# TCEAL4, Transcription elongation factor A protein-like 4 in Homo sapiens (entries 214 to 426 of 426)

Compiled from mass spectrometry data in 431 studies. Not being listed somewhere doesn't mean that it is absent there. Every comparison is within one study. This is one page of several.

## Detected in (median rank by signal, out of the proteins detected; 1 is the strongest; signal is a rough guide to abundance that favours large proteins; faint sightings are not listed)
pluripotent stem cells; #3500 of 5600 (1 study)
iPSC-derived retinal pigment epithelium; #4100 of 7600 (1 study)
HPAF-II cells; #3300 of 4900 (1 study)
LS180 cells; #4900 of 11000 (1 study)
SK-N-BE(2) cells; #3800 of 6600 (2 studies, 3300 to 4300)
iPSC-derived neurons; #4100 of 7500 (2 studies, 2900 to 5300)
U2OS cells; #4200 of 8000 (5 studies, 4000 to 5400)
SW1990 cells; #4000 of 7000 (1 study)
fibroblasts (Homo sapiens with human cytomegalovirus); #3900 of 6600 (1 study)
EGI-1 cells; #3700 of 5800 (1 study)
Capan-2 cells; #3400 of 4900 (1 study)
proximal tubular epithelial cells; #3900 of 6400 (1 study)
luminal progenitor cells; #3700 of 5800 (1 study)
HepG2 cells; #4300 of 7800 (7 studies, 2300 to 4700)
BE(2)-C cells; #4200 of 7400 (1 study)
SK-N-BE(2) cells (Homo sapiens with Human alphaherpesvirus 3); #3600 of 5600 (1 study)
MCF10A cells; #4200 of 7400 (3 studies, 2800 to 4300)
SK-MEL-2 cells; #4400 of 8000 (1 study)
KCNR cells; #4600 of 8700 (1 study)
lung; #4900 of 9800 (2 studies, 4100 to 5600)
HCT116 cells; #4300 of 7600 (6 studies, 3600 to 5300)
trophectoderm-like cells; #4600 of 8600 (1 study)
gastric cancer cell lines; #4300 of 7500 (1 study)
medulloblastoma; #4200 of 7200 (1 study)
OVCAR-3 cells; #4600 of 8700 (2 studies, 4100 to 5100)
testis; #3800 of 5700 (1 study)
LS174T cells; #3800 of 6000 (1 study)
neural stem cells; #4600 of 8400 (2 studies, 3100 to 6100)
SKOV3-IP1 cells; #4000 of 6300 (1 study)
TT cells; #4600 of 8100 (1 study)
esophagus; #4000 of 6000 (1 study)
MM.1S cells; #4300 of 7000 (3 studies, 3000 to 4500)
Caco-2 cells (Homo sapiens with Severe acute respiratory syndrome coronavirus 2); #4400 of 7400 (1 study)
Merkel cell carcinoma xenograft tumor (Homo sapiens with Mus musculus); #5300 of 11000 (1 study)
cultured adipocytes; #4000 of 6000 (1 study)
pancreas; #4100 of 6400 (1 study)
SK-MEL-147 cells; #4600 of 8000 (1 study)
lentoid bodies; #4800 of 8700 (1 study)
Huh7 cells (Homo sapiens with SARS coronavirus); #4200 of 6500 (1 study)
LNCaP AI cells; #4300 of 6700 (1 study)
ovarian tumor; #4500 of 7300 (3 studies, 3100 to 4900)
cultured cancer cells; #4800 of 8300 (1 study)
prostate cancer organoids; #4400 of 7100 (1 study)
colon organoids; #4500 of 7500 (1 study)
CD34+ hematopoietic stem/progenitor cells; #4400 of 7000 (1 study)
Huh7 cells; #4600 of 7600 (5 studies, 2900 to 7200)
osteoblasts; #4400 of 7100 (1 study)
MEG-01 cells; #4600 of 7400 (1 study)
osteosarcoma cells; #4500 of 7100 (1 study)
microglia; #4600 of 7200 (1 study)
colorectal cancer organoids; #4300 of 6400 (1 study)
colorectal tumor; #4800 of 8000 (2 studies, 3700 to 6000)
iPSC-derived midbrain progenitor cells; #4400 of 6700 (1 study)
tumor; #4300 of 6200 (1 study)
Huh7 cells (Homo sapiens with Severe acute respiratory syndrome coronavirus 2); #4800 of 7600 (1 study)
iPSC-derived endothelial cells; #4500 of 6700 (1 study)
A431 cells; #5000 of 8000 (2 studies, 4600 to 5300)
COR-L24 cells; #5200 of 8500 (1 study)
Jurkat cells; #4500 of 6500 (1 study)
BLM cells; #4900 of 7700 (1 study)
cultured breast cell line; #4700 of 6900 (1 study)
bone marrow mesenchymal stem cells; #4800 of 7100 (1 study)
Huh7 cells (Homo sapiens with MERS coronavirus); #4800 of 6900 (1 study)
HT-29 cells; #5400 of 8600 (2 studies, 5200 to 5600)
LPS141 cells; #5300 of 8200 (1 study)
Ewing sarcoma cells; #5100 of 7300 (1 study)
KYSE-270 cells; #5400 of 8300 (1 study)
glioblastoma cells; #5800 of 8700 (2 studies, 4800 to 6900)
T-REx-293 cells; #5900 of 8900 (1 study)
HEK293 Flp-In cells; #5800 of 8400 (1 study)
1321N1 cells; #7000 of 11000 (1 study)

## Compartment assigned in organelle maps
cytosol (UniProt gives nucleus); U2OS cells, SGBS adipocytes, A549 cells
nucleus; NCI-H1568 cells, NCI-H2009 cells

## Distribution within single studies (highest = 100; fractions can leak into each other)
MCF7 cells 100, HCC1187 cells 76, LCC2 cells 73, BT-549 cells 54, down to HCC1937 cells 37
MCF7 cells 100, MDA-MB-157 cells 51, HCC38 cells 40, HCC1419 cells 36, down to HCC1143 cells 24
induced pluripotent stem cells 100, RKO cells 85, HT-29 cells 25
embryonic stem cells 100, embryoid bodies 95, foreskin fibroblasts 54
G-361 cells 100, SK-MEL-3 cells 82, SH-4 cells 66, RPMI-7951 cells 58, down to A375 cells 41
RPMI-8402 cells 100, TMD5 cells 94, NALM-16 cells 94, DND-41 cells 81, down to ALL-PO cells 11
SNU-387 cells 100, PH5CH hepatocytes 96, SNU-182 cells 71, PLC/PRF/5 cells 68, down to Huh7 cells 17
NCI-H2030 cells 100, MCF7 cells 80, NCI-H1975 cells 60, SK-MEL-2 cells 33, down to K562 cells 2
MIA PaCa-2 cells 100, AsPC-1 cells 84, SW1990 cells 43, PANC-1 cells 39, down to Panc 10.05 cells 1
MCF7 cells 100, LNCaP cells 40, GAMG cells 31, HEK293 cells 28, down to RKO cells 3
PH5CM-LTb1 cells 100, PH5CH-LTm cells 92, SNU-387 cells 79, PH5CH cells 76, down to Huh7 cells 14

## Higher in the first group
22Rv1 prostate cancer cells vs benign RWPE-1 cells, both in MEM, in human 22Rv1 prostate cancer cells vs human RWPE-1 benign prostate epithelial cells: 1.5x (n=3)
osteogenic induction for 14 days vs growth medium (day 0), control shRNA cells, in human ASC/TERT1 adipose-derived mesenchymal stem cells carrying a control shRNA vector: 1.7x (n=3)
BT-549 triple-negative breast cancer cells vs non-tumorigenic MCF-10A cells, in human BT-549 breast cancer cells vs human MCF-10A breast epithelial cells: 3.4x (n=9)
cortical organoids (IDMA medium) vs undifferentiated iPSCs, in 10-week cortical organoids differentiated from human induced pluripotent stem cells vs human induced pluripotent stem cells (UCLiOO017-A-1 line): 1.9x (n=3)
Torin vs DMSO, in cultured human cells (FamC set): 1.5x (n=4)
DAP5 shRNA knockdown vs non-targeting shRNA, in human H9 embryonic stem cells grown on Matrigel after passage on mouse feeder fibroblasts: 1.9x (n=4)
MG132 vs untreated, in wild type, in cytosolic fraction of human HEK293 cells: 1.8x (n=3)
AOX expression in COX6B1 knockout vs COX6B1 knockout, in human HEK293 cells: 1.7x (n=3)
chronic heat stress 39 °C for 1 day vs 37 °C, wild type, in human HEK293T cells: 1.6x (n=3)
MG132 (from 2 h after infection) vs no MG132, in vaccinia virus infection at 12 h, in human HFFF-TERT fibroblasts: 1.8x (n=3)
8 uM Bortezomib (4 h) vs untreated, proliferative cells, in human IMR90 lung fibroblasts: 1.7x (n=4)
8 uM Bortezomib (4 h) vs untreated, senescent cells, in human IMR90 lung fibroblasts: 1.8x (n=4)
iPSC 201B7 vs parental dermal fibroblasts, in human induced pluripotent stem cells 201B7 vs human dermal fibroblasts HDF1388 in culture: 2.8x (n=3)
pitavastatin plus GGPP vs pitavastatin alone, in BRAF-inhibitor resistant cells, in human K029A melanoma cells: 1.3x (n=3)
LNCaP prostate cancer cells vs benign RWPE-1 cells, both in MEM, in human LNCaP prostate cancer cells vs human RWPE-1 benign prostate epithelial cells: 1.7x (n=3)
25% cell-free amniotic fluid vs none, both with TGFb, in human LX2 hepatic stellate cells: 1.6x (n=3)
MDA-MB-231 triple-negative breast cancer cells vs non-tumorigenic MCF-10A cells, in human MDA-MB-231 breast cancer cells vs human MCF-10A breast epithelial cells: 3.2x (n=9)
pomalidomide (24 h) vs DMSO, in human MM.1S multiple myeloma cells: 1.4x (n=2)
SETDB1 knockdown vs control siRNA, both with TGFb1, in conditioned medium of immortalized Duchenne muscular dystrophy human myotubes: quantified only in siSETDB1 + TGFb (n=3)
5 uM brequinar (24 h) vs DMSO, in human PaTu-8988T pancreatic cancer cells: 1.4x (n=3)
doxycycline-induced EWSR1-FLI1 knockdown vs untreated, in human POE Ewing sarcoma cells with doxycycline-inducible EWSR1-FLI1 shRNA: 2.4x (n=3)
differentiated vs undifferentiated, wild type, in human SH-SY5Y neuroblastoma cells: 1.5x (n=3)

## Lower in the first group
CR-1-31-B (10 nM, 36 h) vs DMSO, in human A375 melanoma cells: quantified only in A375 DMSO (n=4)
CR-1-31-B (10 nM, 36 h) vs DMSO, in BRAF-inhibitor-resistant human A375R melanoma cells selected with PLX4032: 1.6x (n=4)
SARS-CoV-2 infection (24 h) vs mock, in human A549-ACE2 cells: 2.2x (n=4)
SARS-CoV-2 infection (24 h) vs uninfected, in human A549-ACE2 cells: 1.5x (n=2)
prototypic OROV BeAn infection vs mock, in brain organoids derived from human induced pluripotent stem cells: 2.7x (n=3)
novel reassortant OROV infection vs mock, in brain organoids derived from human induced pluripotent stem cells: 2.2x (n=3)
differentiated cells vs stem cells, in differentiated epithelial cells of human colon organoids grown in vitro vs stem cells of human colon organoids grown in vitro: 2x (n=3)
cortical organoids (BrainPhys medium) vs undifferentiated iPSCs, in 10-week cortical organoids differentiated from human induced pluripotent stem cells vs human induced pluripotent stem cells (UCLiOO017-A-1 line): 2.2x (n=3)
covalent PIN1 inhibitor CL41 vs DMSO, in cultured human cells: 1.8x (n=2)
covalent PIN1 inhibitor CL71 vs DMSO, in cultured human cells: 1.9x (n=2)
rosiglitazone vs solvent control, in adipocytes differentiated in culture from stromal vascular fraction cells of human subcutaneous adipose tissue: 1.9x (n=7)
NUP58 hypomorphic mutant clones vs empty vector control, both early passage, in human HAP1 cells: 1.4x (n=3)
auxin-induced UPF1 depletion (18 h) vs DMSO, in human HCT116 cells with auxin-inducible degron-tagged UPF1: 1.6x (n=5)
auxin-induced UPF1 depletion (24 h) vs DMSO, in human HCT116 cells with auxin-inducible degron-tagged UPF1: 1.8x (n=4)
BI03058451 (1 µM, 24 h) vs DMSO, in human HEK293 cells: 2.4x (n=3)
cycloheximide (100 µg/ml, 24 h) vs DMSO, in human HEK293 cells: 2.7x (n=3)
CC-885 (1 µM, 24 h) vs DMSO, in human HEK293 cells: 2.4x (n=3)
NDUFA8 knockout vs wild type, in human HEK293T cells: 2.8x (n=3)
NDUFS2 knockout vs wild type, in human HEK293T cells: 2.1x (n=3)
ATP5PD knockout vs wild type, in human HEK293T cells: 2.6x (n=3)
14 days on 2D polystyrene vs day 0, in CD34-positive hematopoietic stem cells from mobilized peripheral blood of healthy donors, expanded in vitro: 2.1x (n=4)
14 days on 3D PDMS scaffolds vs day 0, in CD34-positive hematopoietic stem cells from mobilized peripheral blood of healthy donors, expanded in vitro: 1.8x (n=4)
HCMV infection (72 h) vs mock, in ZAP knockout cells, in human HFF-1 foreskin fibroblasts: 1.5x (n=4)
vaccinia virus 12 h vs 18 h mock, in human HFFF-TERT fibroblasts: 1.4x (n=3)
narciclasine (24 h) vs DMSO, in human HMC3 microglial cells: 3.1x (n=3)
Torin2 (24 h) vs DMSO, in human HMC3 microglial cells: 2x (n=3)
MERS-CoV infection (24 h) vs mock, in human Huh7 hepatoma cells: 2x (n=3)
replicative senescent vs proliferative, both ATP-supplemented, in NP-40-soluble fraction of human IMR90 lung fibroblasts: 1.6x (n=4)
replicative senescent vs proliferative, in total lysate of human IMR90 lung fibroblasts: 1.6x (n=4)
Inflachromene (5 days) vs untreated, in proliferative early-passage human IMR90 lung fibroblasts: 1.8x (n=3)
Ngn2-induced neurons (18 days) vs hiPSCs, in human hiPSC-derived Ngn2-induced neurons vs human hiPSCs: 2.6x (n=2)
9 days of differentiation vs undifferentiated iPSCs, in human iPSC-derived NGN2-induced glial-free excitatory neurons (igNeurons) differentiated from iPSCs: 2.6x (n=3)
day 40 neurons vs undifferentiated iPSCs, in human iPSC-derived NGN2-induced glial-free excitatory neurons (igNeurons) differentiated from iPSCs: quantified only in iPSC day 0 (n=3)
day 7 of neuronal induction vs undifferentiated iPSCs, in human iPSC-derived cells carrying doxycycline-inducible NGN2, cultured feeder-free: 2.2x (n=3)
day 14 of neuronal induction vs undifferentiated iPSCs, in human iPSC-derived cells carrying doxycycline-inducible NGN2, cultured feeder-free: 2.2x (n=3)
day 17 of differentiation vs day 0, in human induced pluripotent stem cells differentiated into keratinocytes in culture: 1.6x (n=5)
day 3 of neuronal differentiation vs undifferentiated iPSCs, in human KOLF2.1J iPSCs differentiated into neurons in culture: 1.5x (n=5)
day 7 of neuronal differentiation vs undifferentiated iPSCs, in human KOLF2.1J iPSCs differentiated into neurons in culture: 5x (n=5)
day 10 of neuronal differentiation vs undifferentiated iPSCs, in human KOLF2.1J iPSCs differentiated into neurons in culture: 3.7x (n=5)
day 14 of neuronal differentiation vs undifferentiated iPSCs, in human KOLF2.1J iPSCs differentiated into neurons in culture: 5.5x (n=5); this study has 2 more such comparisons
HSV-1 (MOI 0.1, 5 days) vs mock infection, in human iPSC-derived (KOLF2.1J) neurons differentiated for 21 days: 2.5x (n=3)
day 4 of differentiation vs day 0 iPSCs, in human Ff-I01 iPSCs differentiated into hepatocyte-like cells in 2D culture: 1.4x (n=2)
day 7 of differentiation vs day 0 iPSCs, in human Ff-I01 iPSCs differentiated into hepatocyte-like cells in 2D culture: 1.5x (n=3)
day 9 of differentiation vs day 0 iPSCs, in human Ff-I01 iPSCs differentiated into hepatocyte-like cells in 2D culture: 1.8x (n=3)
day 11 of differentiation vs day 0 iPSCs, in human Ff-I01 iPSCs differentiated into hepatocyte-like cells in 2D culture: 2.7x (n=3); this study has 3 more such comparisons
pitavastatin (24 h) vs DMSO, in BRAF-inhibitor resistant cells, in human K029A melanoma cells: 1.3x (n=3)
chronic BRAF-inhibitor resistant vs parental, both DMSO-treated, in human K029A melanoma cells: 1.5x (n=3)
MALAT1 knockdown vs negative control, in human LM3 hepatocellular carcinoma cells: 1.8x (n=3)
10 nM R1881 vs ethanol vehicle, in human LNCaP cells grown in charcoal-stripped serum medium: 1.5x (n=3)
compound T (48 h) vs DMSO, in human LNCaP cells: 5.6x (n=3)
day 15 of differentiation vs day 0, wild type, in human LUHMES cells differentiated towards neurons in culture: 1.5x (n=3)
doxycycline-induced expanded PABPN1 (Ala16) vs vehicle, in soluble nuclear fraction of human MB135 myoblasts with inducible PABPN1 Ala16: 1.9x (n=3)
FGF2 (24 h) vs control, in human MCF-7 breast cancer cells: 1.9x (n=3)
FGF4 (24 h) vs control, in human MCF-7 breast cancer cells: 2x (n=3)
palbociclib (7 days) vs DMSO, in serum-containing medium, in human MDA-MB-231 breast cancer cells: 1.7x (n=2)
palbociclib (7 days) vs DMSO, serum-free medium for the last 24 h, in human MDA-MB-231 breast cancer cells: 1.6x (n=3)
radioresistant vs parental (radiosensitive), in human MDA-MB-231 triple-negative breast cancer cells: 1.7x (n=3)
dexamethasone plus spironolactone 10 µM vs solvent control, in human MM1.S multiple myeloma cells: 1.5x (n=4)
IFN-γ (24 h) vs no IFN-γ, both with PTP4A1 siRNA, in human NCI-H1944 lung adenocarcinoma cells: 1.4x (n=3)
compound T (48 h) vs DMSO, in human NCI-H660 cells: 1.5x (n=3)
vvDD-IL2 vaccinia virus infection vs mock, in human PANC-1 pancreatic carcinoma cells: 1.3x (n=4)
compound T (48 h) vs DMSO, in human PC3 cells: 2.3x (n=3)
diclofenac (6 h) vs untreated, in primary human hepatocytes in culture: 2.5x (n=3)
interleukin-6 plus diclofenac vs interleukin-6 alone (6 h), in primary human hepatocytes in culture: 1.9x (n=3)
day 18 vs day 0 of neuronal induction, 2D culture, in human ReNcell neural stem cells differentiated into neurons: 1.4x (n=2)
day 8 vs day 0 of neuronal induction, 3D culture, in human ReNcell neural stem cells differentiated into neurons: 1.4x (n=2)
day 18 vs day 0 of neuronal induction, 3D culture, in human ReNcell neural stem cells differentiated into neurons: 1.6x (n=2)
palbociclib alone (enlarged) vs palbociclib plus Torin1 for 6 days, in human RPE1 cells arrested in G1 with palbociclib: 1.7x (n=3)
enlarged cells vs contact-inhibited cells, both in palbociclib for 6 days, in human RPE1 cells arrested in G1 with palbociclib: 1.4x (n=3)
10 µM TBBPA vs DMSO (8 days), in in vitro differentiated human SGBS adipocytes: 1.7x (n=4)
10 µM TCBPA vs DMSO (8 days), in in vitro differentiated human SGBS adipocytes: 1.5x (n=4)
10 µM TCBPS vs DMSO (8 days), in in vitro differentiated human SGBS adipocytes: 1.6x (n=4)
FT671 vs DMSO, undifferentiated, in human SH-SY5Y neuroblastoma cells: 2.8x (n=3)
EPEC-1 TirAA infection (2 h) vs uninfected, in human SNU-C5 colorectal cancer cells: 1.4x (n=2)
acidic pH 6.4 vs pH 7.4, both in hypoxia, in human SW1222 colorectal cancer cells: 1.9x (n=3)
DYRK1A inhibitor SM13797 (12 h) vs DMSO, in human THP-1 cells: 2.1x (n=3)
DYRK1A inhibitor SM13797 (24 h) vs DMSO, in human THP-1 cells: 2.3x (n=3)
1 nM R1881 for 28 h vs DMSO, in human VCaP prostate cancer cells after 2 days in hormone-deprived medium: 1.7x (n=3)
100 mM ethanol for 48 h vs untreated, in human VL-17A cells (HepG2 derivative overexpressing alcohol dehydrogenase and CYP2E1): 1.5x (n=5)

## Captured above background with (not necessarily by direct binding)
ARNTL pull-down vs IgG, enzalutamide-resistant 42D cells, in RIME pull-downs from human 42D enzalutamide-resistant prostate cancer cells: quantified only in ARNTL 42D (n=4)
StcE E447D pull-down vs unenriched lysate, in StcE E447D mucin pull-downs from human Capan-2 pancreatic cancer cell lysate vs human Capan-2 pancreatic cancer cell lysate: 14x (n=3)
TurboID-TTC5 pull-down vs untagged cells, both DMSO, in streptavidin pull-downs of biotinylated proteins from human Flp-In T-REx HEK293 cells: 3.3x (n=2)
GFP-NRBP1 pull-down vs wild-type cells (no GFP), both treated with 0.5 M sorbitol for 30 min, in anti-GFP pull-downs from human HEK293 cells: 2x (n=5, technical repeats)
K57A-Rlig1 pull-down vs bead control, unstressed cells, in pull-downs with recombinant K57A-Rlig1 from lysates of human HEK293 Rlig1-knockout cells vs pull-downs with beads alone from lysates of human HEK293 Rlig1-knockout cells: 3.8x (n=3)
NUDT5 Y74F-3xFlag pull-down vs untagged control pull-down, in anti-FLAG pull-downs from human HEK293T cells: 2.2x (n=3, technical repeats)
TurboID-Δ40p53α pull-down vs TurboID alone, in streptavidin pull-downs from human U2OS Flp-In T-REx cells expressing TurboID fusions, induced with tetracycline for 24 h: quantified only in Δ40p53α (n=3)

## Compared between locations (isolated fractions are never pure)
CAF secretome vs colorectal cancer cell secretome, in Homo sapiens culture medium: 1.9x lower (n=9)
nucleus vs cytosol, resting cells, in Homo sapiens CD4+ T cells: 3.5x lower (n=3)
FOXJ1-positive vs FOXJ1-negative epithelium, in laser-microdissected epithelial cells from human fallopian tube lesions and high-grade serous carcinoma: 1.8x lower (n=25)
foreskin fibroblasts vs HS980 embryonic stem cells, in Homo sapiens: 1.8x lower (n=3)
HepG2 cells vs PH5CH hepatocytes, in Homo sapiens: 2x lower (n=3)
HLE cells vs PH5CH hepatocytes, in Homo sapiens: 1.5x lower (n=3)
HT-29 cells vs iPSCs, in Homo sapiens: 3.7x lower (n=3)
islets vs exocrine tissue, non-pregnant, in Homo sapiens: 1.9x higher (n=6)
PC3 vs 22RV1 cells, both vehicle controls in full medium, in Homo sapiens: 2.7x lower (n=2)

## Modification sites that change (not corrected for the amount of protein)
K39 acetylation (Q96EI5): MS-275 (3 µM, 24 h) vs untreated, in human HAP1 cells: 1.5x lower (n=3)
S102 phosphorylation (Q96EI5): hypoxia and glucose deprivation vs normoxia and glucose-replete, in human 5637 bladder cancer cells: 1.8x lower (n=3)
S102 phosphorylation (Q96EI5): MRTX1257 (24 h) vs DMSO, in human NCI-H358 lung cancer cells: 1.3x higher (n=4)
S102 phosphorylation (Q96EI5): MRTX1257 (72 h) vs DMSO, in human NCI-H358 lung cancer cells: 1.3x higher (n=4)
S102 phosphorylation (Q96EI5): SCF (30 min) vs untreated, in human skin-derived mast cells cultured from skin: 2.2x lower (n=3)
S102 phosphorylation (Q96EI5): SCF (30 min) vs untreated, in human skin-derived mast cells cultured from foreskin tissue: 2.2x lower (n=3)
S102 and/or S108 phosphorylation (Q96EI5): differentiated adipocytes (solvent) vs preadipocytes, in differentiated human SGBS adipocytes at day 12 vs human SGBS preadipocytes: 1.9x higher (n=4)
S13 phosphorylation (Q96EI5): 10% serum (10 min) vs untreated, in human BT-474 cells: 3.7x higher (n=4)
S13 phosphorylation (Q96EI5): 10% serum (10 min) vs untreated, in human HaCaT cells: 4.9x higher (n=4)
S13 phosphorylation (Q96EI5): PIM3 overexpression vs control, in human liver cancer cells: 2.2x higher (n=3)
S13 phosphorylation (Q96EI5): 10% serum (10 min) vs untreated, in human ML-1 cells: 6.5x higher (n=4)
S13 phosphorylation (Q96EI5): 8 days vs 0 min of differentiation, in human pluripotent stem cells differentiating into cerebral organoids: 1.4x higher (n=4)